Saccharomyces cerevisiae EMP24 Endosomal protein P24B

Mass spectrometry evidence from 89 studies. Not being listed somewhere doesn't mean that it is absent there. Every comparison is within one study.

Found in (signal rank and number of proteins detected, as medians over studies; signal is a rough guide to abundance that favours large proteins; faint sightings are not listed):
cultured cells  rank 910 of 3000 (78 studies, middle half 720 to 1200)
meiotic cells  rank 860 of 2600 (1 study)
colonies  rank 1000 of 2500 (1 study)

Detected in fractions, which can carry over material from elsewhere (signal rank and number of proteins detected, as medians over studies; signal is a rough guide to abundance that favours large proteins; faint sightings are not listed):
cultured cells, ER membranes, Elo3 immunoisolation  rank 140 of 2100 (1 study)
cultured cells, vacuolar membrane  rank 160 of 2600 (1 study)
cultured cells, 6,000 g pellet  rank 210 of 4000 (1 study)
cultured cells, 12,000 g pellet  rank 230 of 3600 (1 study)
cultured cells, 24,000 g pellet  rank 270 of 3400 (1 study)
cultured cells, 1,000 g pellet  rank 290 of 3900 (1 study)
cultured cells, 3,000 g pellet  rank 290 of 3900 (1 study)
cultured cells, ER membranes, Rtn1 immunoisolation  rank 210 of 1600 (1 study)
cultured cells, insoluble fraction  rank 320 of 3000 (2 studies, 300 to 350)
cultured cells, mitochondria  rank 340 of 2900 (4 studies, 310 to 1100)
cultured cells, 78,000 g pellet  rank 370 of 2800 (1 study)
cultured cells, carbonate-washed membranes  rank 500 of 2900 (1 study)
cultured cells, nucleus  rank 640 of 3400 (2 studies)

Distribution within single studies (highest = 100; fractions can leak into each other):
fractions of cultured cells: ER membranes, Rtn1 immunoisolation 100, carbonate-washed membranes 25, crude membranes 12, whole 5
fractions of cultured cells: 6,000 g pellet 100, 3,000 g pellet 88, 1,000 g pellet 82, 12,000 g pellet 68, down to cytosol 1

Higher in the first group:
tunicamycin (4 h) vs untreated, in wild-type Saccharomyces cerevisiae cells grown in SCD medium: 1.7x (n=4)
nitrogen limitation (C/N 30) vs carbon limitation, in Saccharomyces cerevisiae chemostat cultures at dilution rate 0.2 per hour: 2.5x (n=2)
nitrogen limitation (C/N 50) vs carbon limitation, in Saccharomyces cerevisiae chemostat cultures at dilution rate 0.2 per hour: 4.7x (n=2)
nitrogen limitation (C/N 115) vs carbon limitation, in Saccharomyces cerevisiae chemostat cultures at dilution rate 0.2 per hour: 4.9x (n=2)
12 °C vs 30 °C, in Saccharomyces cerevisiae bioethanol strain Ethanol Red grown in anaerobic glucose-limited chemostats: 3.1x (n=3)
2 ug/ml tunicamycin (3 h) vs untreated, in whole-cell homogenate of Saccharomyces cerevisiae (strain SSY122) cells grown in SCD medium: 1.7x (n=3)

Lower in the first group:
NatB catalytic subunit (naa20) knockout vs wild type, both in synthetic complete medium at 30 °C, in BY4741 yeast cells: 3x (n=4)
42 °C for 60 min vs 25 °C, wild type, in Saccharomyces cerevisiae cells: 1.7x (n=3)
42 °C for 60 min vs 25 °C, Hsf1-depleted Msn2/4-deleted cells, in Saccharomyces cerevisiae cells: 1.9x (n=3)
H2O2 (0.4 mM, 1 h) vs unstressed, eIF4G2-only strain, in Saccharomyces cerevisiae homogenic eIF4G2-only strain cells grown in SCD medium: 1.5x (n=3)
desiccated and rehydrated soluble fraction vs total lysate, in clarified lysate of Saccharomyces cerevisiae BY4742 cells from log-phase culture: 2.3x (n=3)

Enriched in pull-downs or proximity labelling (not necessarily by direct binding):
His-Hsc82 pull-down vs untagged strain pull-down, in cobalt-affinity pull-downs from UV-irradiated Saccharomyces cerevisiae W303 cells: 2.5x (n=3)
ALFA-tagged Lcb1 pull-down vs untagged control pull-down, in anti-ALFA pull-downs from Saccharomyces cerevisiae cells: 5.3x (n=3)
ALFA-tagged Lcb1 lacking transmembrane helix 1 pull-down vs untagged control pull-down, in anti-ALFA pull-downs from Saccharomyces cerevisiae cells: 2.1x (n=3)

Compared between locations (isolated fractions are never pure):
Elo3-isolated ER membranes vs whole cell lysate, in Saccharomyces cerevisiae cells expressing Elo3 bait grown in SCD complete medium: 31x higher (n=3)
Rtn1-isolated ER membranes vs whole cell lysate, in Saccharomyces cerevisiae cells expressing Rtn1 bait grown in SCD complete medium: 33x higher (n=3)